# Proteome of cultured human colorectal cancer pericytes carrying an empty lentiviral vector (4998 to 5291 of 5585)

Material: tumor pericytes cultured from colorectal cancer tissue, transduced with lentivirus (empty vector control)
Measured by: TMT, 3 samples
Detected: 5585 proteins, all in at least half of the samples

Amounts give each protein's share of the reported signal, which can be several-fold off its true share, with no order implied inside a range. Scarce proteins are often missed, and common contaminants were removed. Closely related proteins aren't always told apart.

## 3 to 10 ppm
Symbol	Accession	Protein
ABCA1	O95477	Phospholipid-transporting ATPase ABCA1
ABCC3	O15438	ATP-binding cassette sub-family C member 3
AMPD3	Q01432	AMP deaminase 3
ANKRD52	Q8NB46	Serine/threonine-protein phosphatase 6 regulatory ankyrin repeat subunit C
ANO6	Q4KMQ2	Anoctamin-6
APLP2	Q06481	Amyloid beta precursor like protein 2
ASAP2	O43150	Arf-GAP with SH3 domain, ANK repeat and PH domain-containing protein 2
ASB3	Q9Y575	Ankyrin repeat and SOCS box protein 3
ASPSCR1	Q9BZE9	Tether containing UBX domain for GLUT4
ATP11B	Q9Y2G3	Phospholipid-transporting ATPase IF
B4GALT7	Q9UBV7	Beta-1,4-galactosyltransferase 7
BIN3	Q9NQY0	Bridging integrator 3
BOLA1	Q9Y3E2	BolA-like protein 1
C18orf21	Q32NC0	UPF0711 protein C18orf21
C6orf47	O95873	Uncharacterized protein C6orf47
CAAP1	Q9H8G2	Caspase activity and apoptosis inhibitor 1
CAMLG	P49069	Guided entry of tail-anchored proteins factor CAMLG
CBX8	Q9HC52	Chromobox protein homolog 8
CCDC9	Q9Y3X0	Coiled-coil domain-containing protein 9
CCNL2	Q96S94	Cyclin-L2
CDC34	P49427	Ubiquitin-conjugating enzyme E2 R1
CDC37L1	Q7L3B6	Hsp90 co-chaperone Cdc37-like 1
CDC42EP2	O14613	Cdc42 effector protein 2
CDCA7	Q9BWT1	Cell division cycle-associated protein 7
CDH13	P55290	Cadherin-13
CDH2	P19022	Cadherin-2
CDK6	Q00534	Cyclin-dependent kinase 6
CEP97	Q8IW35	Centrosomal protein of 97 kDa
CGREF1	Q99674	Cell growth regulator with EF hand domain protein 1
CHD6	Q8TD26	Chromodomain-helicase-DNA-binding protein 6
CISD3	P0C7P0	CDGSH iron-sulfur domain-containing protein 3, mitochondrial
CSNK1G1	Q9HCP0	Casein kinase I isoform gamma-1
CTBS	Q01459	Di-N-acetylchitobiase
CTNNAL1	Q9UBT7	Alpha-catulin
DDX11L8	A8MPP1	Putative ATP-dependent DNA helicase DDX11-like protein 8
DDX59	Q5T1V6	Probable ATP-dependent RNA helicase DDX59
DHRS1	Q96LJ7	Dehydrogenase/reductase SDR family member 1
DNAJC30	Q96LL9	DnaJ homolog subfamily C member 30, mitochondrial
DNTTIP1	Q9H147	Deoxynucleotidyltransferase terminal-interacting protein 1
DSN1	Q9H410	Kinetochore-associated protein DSN1 homolog
DYRK1A	Q13627	Dual specificity tyrosine-phosphorylation-regulated kinase 1A
EAF1	Q96JC9	ELL-associated factor 1
EIF5A2	Q9GZV4	Eukaryotic translation initiation factor 5A-2
EYA4	O95677	Protein phosphatase EYA4
FAM120C	Q9NX05	Constitutive coactivator of PPAR-gamma-like protein 2
FASTKD3	Q14CZ7	FAST kinase domain-containing protein 3, mitochondrial
FBXO4	Q9UKT5	F-box only protein 4
FNBP1	Q96RU3	Formin-binding protein 1
FUT8	Q9BYC5	Alpha-(1,6)-fucosyltransferase
GALM	Q96C23	Galactose mutarotase
GGA3	Q9NZ52	ADP-ribosylation factor-binding protein GGA3
GOLPH3	Q9H4A6	Golgi phosphoprotein 3
GPATCH11	Q8N954	G patch domain-containing protein 11
GPR107	Q5VW38	Protein GPR107
GPT2	Q8TD30	Alanine aminotransferase 2
GSTCD	Q8NEC7	Glutathione S-transferase C-terminal domain-containing protein
HDDC3	Q8N4P3	Guanosine-3',5'-bis(diphosphate) 3'-pyrophosphohydrolase MESH1
HDHD3	Q9BSH5	Haloacid dehalogenase-like hydrolase domain-containing protein 3
HIRA	P54198	Protein HIRA
IRAK1	P51617	Interleukin-1 receptor-associated kinase 1
IRAK4	Q9NWZ3	Interleukin-1 receptor-associated kinase 4
JTB	O76095	Protein JTB
KAT2A	Q92830	Histone acetyltransferase KAT2A
KCNMA1	Q12791	Calcium-activated potassium channel subunit alpha-1
KDM4A	O75164	Lysine-specific demethylase 4A
KIF14	Q15058	Kinesin-like protein KIF14
KRAS	P01116	GTPase KRas
LRP10	Q7Z4F1	Low-density lipoprotein receptor-related protein 10
LRRC8D	Q7L1W4	Volume-regulated anion channel subunit LRRC8D
LXN	Q9BS40	Latexin
MAFK	O60675	Transcription factor MafK
MALT1	Q9UDY8	Mucosa-associated lymphoid tissue lymphoma translocation protein 1
MAPRE3	Q9UPY8	Microtubule-associated protein RP/EB family member 3
MCUR1	Q96AQ8	Mitochondrial calcium uniporter regulator 1
MED19	A0JLT2	Mediator of RNA polymerase II transcription subunit 19
MELK	Q14680	Maternal embryonic leucine zipper kinase
MFN1	Q8IWA4	Mitofusin-1
MID1	O15344	E3 ubiquitin-protein ligase Midline-1
MPDZ	O75970	Multiple PDZ domain protein
MRPL51	Q4U2R6	Large ribosomal subunit protein mL51
MRS2	Q9HD23	Magnesium transporter MRS2 homolog, mitochondrial
MSTO1	Q9BUK6	Protein misato homolog 1
MTFMT	Q96DP5	Methionyl-tRNA formyltransferase, mitochondrial
MZT2B	Q6NZ67	Mitotic-spindle organizing protein 2B
NAA38	Q9BRA0	N-alpha-acetyltransferase 38, NatC auxiliary subunit
NAAA	Q02083	N-acylethanolamine-hydrolyzing acid amidase
NANP	Q8TBE9	N-acylneuraminate-9-phosphatase
NCAPD3	P42695	Condensin-2 complex subunit D3
NCAPH2	Q6IBW4	Condensin-2 complex subunit H2
NDUFAF6	Q330K2	NADH dehydrogenase (ubiquinone) complex I, assembly factor 6
NFKBIA	P25963	NF-kappa-B inhibitor alpha
NSMCE2	Q96MF7	E3 SUMO-protein ligase NSE2
NUFIP1	Q9UHK0	FMR1-interacting protein NUFIP1
NUP42	O15504	Nucleoporin NUP42
NUSAP1	Q9BXS6	Nucleolar and spindle-associated protein 1
OGFOD3	Q6PK18	2-oxoglutarate and iron-dependent oxygenase domain-containing protein 3
OMA1	Q96E52	Metalloendopeptidase OMA1, mitochondrial
ORC6	Q9Y5N6	Origin recognition complex subunit 6
OSBPL10	Q9BXB5	Oxysterol-binding protein-related protein 10
OXNAD1	Q96HP4	Oxidoreductase NAD-binding domain-containing protein 1
PEX16	Q9Y5Y5	Peroxisomal membrane protein PEX16
PHLDB2	Q86SQ0	Pleckstrin homology-like domain family B member 2
PHRF1	Q9P1Y6	PHD and RING finger domain-containing protein 1
PIEZO1	Q92508	Piezo-type mechanosensitive ion channel component 1
PIK3R1	P27986	Phosphatidylinositol 3-kinase regulatory subunit alpha
POLG2	Q9UHN1	DNA polymerase subunit gamma-2
POLR3K	Q9Y2Y1	DNA-directed RNA polymerase III subunit RPC10
POMP	Q9Y244	Proteasome maturation protein
PPCDC	Q96CD2	Phosphopantothenoylcysteine decarboxylase
PPP1R12C	Q9BZL4	Protein phosphatase 1 regulatory subunit 12C
PPP3CB	P16298	Serine/threonine-protein phosphatase 2B catalytic subunit beta isoform
PTCD2	Q8WV60	Pentatricopeptide repeat-containing protein 2, mitochondrial
RAB43	Q86YS6	Ras-related protein Rab-43
RAPGEF6	Q8TEU7	Rap guanine nucleotide exchange factor 6
RNASEH1	O60930	Ribonuclease H1
RNF220	Q5VTB9	E3 ubiquitin-protein ligase RNF220
RP9	Q8TA86	Retinitis pigmentosa 9 protein
RTN4IP1	Q8WWV3	NAD(P)H oxidoreductase RTN4IP1, mitochondrial
SAP30	O75446	Histone deacetylase complex subunit SAP30
SBF1	O95248	Myotubularin-related protein 5
SEC14L1	Q92503	SEC14-like protein 1
SFXN4	Q6P4A7	Sideroflexin-4
SHTN1	A0MZ66	Shootin-1
SLC25A19	Q9HC21	Mitochondrial thiamine pyrophosphate carrier
SLC30A9	Q6PML9	Proton-coupled zinc antiporter SLC30A9, mitochondrial
SMG5	Q9UPR3	Nonsense-mediated mRNA decay factor SMG5
SPHK1	Q9NYA1	Sphingosine kinase 1
SPIRE1	Q08AE8	Protein spire homolog 1
SPTBN2	O15020	Spectrin beta chain, non-erythrocytic 2
SPTY2D1	Q68D10	Protein SPT2 homolog
STIM2	Q9P246	Stromal interaction molecule 2
SUDS3	Q9H7L9	Sin3 histone deacetylase corepressor complex component SDS3
SURF2	Q15527	Surfeit locus protein 2
THAP12	O43422	52 kDa repressor of the inhibitor of the protein kinase
TK2	O00142	Thymidine kinase 2, mitochondrial
TMBIM6	P55061	Bax inhibitor 1
TMEM161A	Q9NX61	Transmembrane protein 161A
TMEM186	Q96B77	Transmembrane protein 186
TNFRSF21	O75509	Tumor necrosis factor receptor superfamily member 21
TOM1L1	O75674	TOM1-like protein 1
TPCN1	Q9ULQ1	Two pore channel protein 1
TRAPPC13	A5PLN9	Trafficking protein particle complex subunit 13
TRIM65	Q6PJ69	E3 ubiquitin-protein ligase TRIM65
TRNAU1AP	Q9NX07	tRNA selenocysteine 1-associated protein 1
TTC17	Q96AE7	Tetratricopeptide repeat protein 17
TTL	Q8NG68	Tubulin--tyrosine ligase
TXNDC15	Q96J42	Thioredoxin domain-containing protein 15
UBASH3B	Q8TF42	Ubiquitin-associated and SH3 domain-containing protein B
UBIAD1	Q9Y5Z9	UbiA prenyltransferase domain-containing protein 1
UQCC2	Q9BRT2	Ubiquinol-cytochrome c reductase complex assembly factor 2
VMA22	Q96NT0	Vacuolar ATPase assembly protein VMA22
WDR54	Q9H977	WD repeat-containing protein 54
WIPF2	Q8TF74	WAS/WASL-interacting protein family member 2
ZFAND1	Q8TCF1	AN1-type zinc finger protein 1
ZGPAT	Q8N5A5	Zinc finger CCCH-type with G patch domain-containing protein
ZNF618	Q5T7W0	Zinc finger protein 618
ZNF687	Q8N1G0	Zinc finger protein 687

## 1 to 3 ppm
Gene	Accession	Name
ABCB1	P08183	ATP-dependent translocase ABCB1
ABCD1	P33897	ATP-binding cassette sub-family D member 1
ACP6	Q9NPH0	Lysophosphatidic acid phosphatase type 6
ACSS3	Q9H6R3	Acyl-CoA synthetase short-chain family member 3, mitochondrial
AHR	P35869	Aryl hydrocarbon receptor
ALAD	P13716	Delta-aminolevulinic acid dehydratase
ALKBH3	Q96Q83	Alpha-ketoglutarate-dependent dioxygenase alkB homolog 3
AMZ2	Q86W34	Archaemetzincin-2
ANKZF1	Q9H8Y5	tRNA endonuclease ANKZF1
ATF7IP	Q6VMQ6	Activating transcription factor 7-interacting protein 1
BCL7C	Q8WUZ0	B-cell CLL/lymphoma 7 protein family member C
BLOC1S1	P78537	Biogenesis of lysosome-related organelles complex 1 subunit 1
BORCS7	Q96B45	BLOC-1-related complex subunit 7
C8orf82	Q6P1X6	UPF0598 protein C8orf82
CALCOCO2	Q13137	Calcium-binding and coiled-coil domain-containing protein 2
CASC3	O15234	Protein CASC3
CCNDBP1	O95273	Cyclin-D1-binding protein 1
CCNL1	Q9UK58	Cyclin-L1
CD82	P27701	CD82 antigen
CDR2	Q01850	Cerebellar degeneration-related protein 2
CENPE	Q02224	Centromere-associated protein E
CEP44	Q9C0F1	Centrosomal protein of 44 kDa
CHTF18	Q8WVB6	Chromosome transmission fidelity protein 18 homolog
CHURC1	Q8WUH1	Protein Churchill
COX18	Q8N8Q8	Cytochrome c oxidase assembly protein COX18, mitochondrial
CSGALNACT2	Q8N6G5	Chondroitin sulfate N-acetylgalactosaminyltransferase 2
CYP27A1	Q02318	Sterol 26-hydroxylase, mitochondrial
DDX19B	Q9UMR2	ATP-dependent RNA helicase DDX19B
DDX28	Q9NUL7	Probable ATP-dependent RNA helicase DDX28
DENND4C	Q5VZ89	DENN domain-containing protein 4C
DFFB	O76075	DNA fragmentation factor subunit beta
DICER1	Q9UPY3	Endoribonuclease Dicer
DROSHA	Q9NRR4	Ribonuclease 3
DUSP11	O75319	RNA/RNP complex-1-interacting phosphatase
DYNLT3	P51808	Dynein light chain Tctex-type 3
EIF4ENIF1	Q9NRA8	Eukaryotic translation initiation factor 4E transporter
ELP4	Q96EB1	Elongator complex protein 4
EPG5	Q9HCE0	Ectopic P granules protein 5 homolog
ERCC5	P28715	DNA excision repair protein ERCC-5
ERG28	Q9UKR5	Ergosterol biosynthetic protein 28 homolog
EXOG	Q9Y2C4	Nuclease EXOG, mitochondrial
FAM111B	Q6SJ93	Serine protease FAM111B
FAM241A	Q8N8J7	Uncharacterized protein FAM241A
FARP1	Q9Y4F1	FERM, ARHGEF and pleckstrin domain-containing protein 1
FASTKD1	Q53R41	FAST kinase domain-containing protein 1, mitochondrial
FKRP	Q9H9S5	Ribitol 5-phosphate transferase FKRP
FOSB	P53539	Protein FosB
FRMD6	Q96NE9	FERM domain-containing protein 6
GOLM2	Q6P4E1	Protein GOLM2
GPN3	Q9UHW5	GPN-loop GTPase 3
GXYLT1	Q4G148	Glucoside xylosyltransferase 1
HOMER1	Q86YM7	Homer protein homolog 1
HSP90AA4P	Q58FG1	Putative heat shock protein HSP 90-alpha A4
HSPG2	P98160	Basement membrane-specific heparan sulfate proteoglycan core protein
IFT22	Q9H7X7	Intraflagellar transport protein 22 homolog
INA	Q16352	Alpha-internexin
ISG20L2	Q9H9L3	Interferon-stimulated 20 kDa exonuclease-like 2
KAT8	Q9H7Z6	Histone acetyltransferase KAT8
KCTD10	Q9H3F6	BTB/POZ domain-containing adapter for CUL3-mediated RhoA degradation protein 3
KIAA0319L	Q8IZA0	Dyslexia-associated protein KIAA0319-like protein
LETMD1	Q6P1Q0	LETM1 domain-containing protein 1
LIG4	P49917	DNA ligase 4
LOX	P28300	Protein-lysine 6-oxidase
LYRM4	Q9HD34	LYR motif-containing protein 4
MAP3K5	Q99683	Mitogen-activated protein kinase kinase kinase 5
MAST2	Q6P0Q8	Microtubule-associated serine/threonine-protein kinase 2
MCRIP2	Q9BUT9	MAPK regulated corepressor interacting protein 2
MED30	Q96HR3	Mediator of RNA polymerase II transcription subunit 30
MEF2D	Q14814	Myocyte-specific enhancer factor 2D
MEX3D	Q86XN8	RNA-binding protein MEX3D
MFSD8	Q8NHS3	Major facilitator superfamily domain-containing protein 8
MINK1	Q8N4C8	Misshapen-like kinase 1
MOCS2	O96007	Molybdopterin synthase catalytic subunit
MPHOSPH8	Q99549	M-phase phosphoprotein 8
MT1E	P04732	Metallothionein-1E
MTM1	Q13496	Myotubularin
MTMR1	Q13613	Phosphatidylinositol-3-phosphate phosphatase MTMR1
MTMR14	Q8NCE2	Phosphatidylinositol-3,5-bisphosphate 3-phosphatase MTMR14
NDOR1	Q9UHB4	NADPH-dependent diflavin oxidoreductase 1
NOCT	Q9UK39	Nocturnin
NT5C3B	Q969T7	7-methylguanosine phosphate-specific 5'-nucleotidase
NUMBL	Q9Y6R0	Numb-like protein
PCGF6	Q9BYE7	Polycomb group RING finger protein 6
PEX1	O43933	Peroxisomal ATPase PEX1
PEX6	Q13608	Peroxisomal ATPase PEX6
PGAP4	Q9BRR3	GPI-N-acetylgalactosamine transferase PGAP4
PLEKHA2	Q9HB19	Pleckstrin homology domain-containing family A member 2
PLEKHM2	Q8IWE5	Pleckstrin homology domain-containing family M member 2
PTRH1	Q86Y79	Peptidyl-tRNA hydrolase
PYGM	P11217	Glycogen phosphorylase, muscle form
R3HDM1	Q15032	R3H domain-containing protein 1
RAB24	Q969Q5	Ras-related protein Rab-24
RAB6D	Q53S08	Ras-related protein Rab-6D
RALBP1	Q15311	RalA-binding protein 1
RING1	Q06587	E3 ubiquitin-protein ligase RING1
RINT1	Q6NUQ1	RAD50-interacting protein 1
RNF10	Q8N5U6	E3 ubiquitin-protein ligase RNF10
RSRC1	Q96IZ7	Serine/Arginine-related protein 53
SCML2	Q9UQR0	Sex comb on midleg-like protein 2
SGPP1	Q9BX95	Sphingosine-1-phosphate phosphatase 1
SIAE	Q9HAT2	Sialate O-acetylesterase
SIRT3	Q9NTG7	NAD-dependent protein deacetylase sirtuin-3, mitochondrial
SLC11A2	P49281	Natural resistance-associated macrophage protein 2
SLC41A3	Q96GZ6	Solute carrier family 41 member 3
SLC7A6	Q92536	Y+L amino acid transporter 2
SMARCA2	P51531	SWI/SNF-related matrix-associated actin-dependent regulator of chromatin subfamily A member 2
SMG7	Q92540	Nonsense-mediated mRNA decay factor SMG7
SMIM7	Q9BQ49	Small integral membrane protein 7
SNAPC1	Q16533	snRNA-activating protein complex subunit 1
SNIP1	Q8TAD8	Smad nuclear-interacting protein 1
SNX15	Q9NRS6	Sorting nexin-15
SPPL2B	Q8TCT7	Signal peptide peptidase-like 2B
SS18	Q15532	Protein SSXT
SSBP4	Q9BWG4	Single-stranded DNA-binding protein 4
SSH1	Q8WYL5	Protein phosphatase Slingshot homolog 1
STRIP2	Q9ULQ0	Striatin-interacting protein 2
TAPBPL	Q9BX59	Tapasin-related protein
TASOR2	Q5VWN6	Protein TASOR 2
TBC1D22A	Q8WUA7	TBC1 domain family member 22A
TCEAL5	Q5H9L2	Transcription elongation factor A protein-like 5
TEFM	Q96QE5	Transcription elongation factor, mitochondrial
TENT4B	Q8NDF8	Terminal nucleotidyltransferase 4B
TIMELESS	Q9UNS1	Protein timeless homolog
TIPIN	Q9BVW5	TIMELESS-interacting protein
TMEM63B	Q5T3F8	Mechanosensitive cation channel TMEM63B
TOP3B	O95985	DNA topoisomerase 3-beta-1
TRIT1	Q9H3H1	tRNA dimethylallyltransferase
TUBB8	Q3ZCM7	Tubulin beta-8 chain
UNC119	Q13432	Protein unc-119 homolog A
VEZF1	Q14119	Vascular endothelial zinc finger 1
WDR59	Q6PJI9	GATOR2 complex protein WDR59
WRN	Q14191	Bifunctional 3'-5' exonuclease/ATP-dependent helicase WRN
XPR1	Q9UBH6	Solute carrier family 53 member 1
YBEY	P58557	Endoribonuclease YbeY
ZFYVE21	Q9BQ24	Zinc finger FYVE domain-containing protein 21
ZNF428	Q96B54	Zinc finger protein 428
ZNF800	Q2TB10	Zinc finger protein 800